# SNRNP200 U5 small nuclear ribonucleoprotein 200 kDa helicase, Equus caballus

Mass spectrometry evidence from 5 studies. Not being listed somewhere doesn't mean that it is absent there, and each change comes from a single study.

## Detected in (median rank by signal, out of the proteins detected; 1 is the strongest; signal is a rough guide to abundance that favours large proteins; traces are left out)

- myofibroblasts [#710 of 3200 (1 study)]
- endometrium [#1100 of 2000 (1 study)]
- right atrium [#2200 of 4800 (1 study)]
- left atrium [#2200 of 4500 (1 study)]
- left ventricle [#2200 of 4500 (1 study)]
- right ventricle [#2300 of 4600 (1 study)]
- deep digital flexor tendon [#2200 of 3900 (1 study)]
- articular cartilage [#2000 of 3000 (1 study)]
- superficial digital flexor tendon [#2700 of 4600 (1 study)]
- common digital extensor tendon [#2500 of 3800 (1 study)]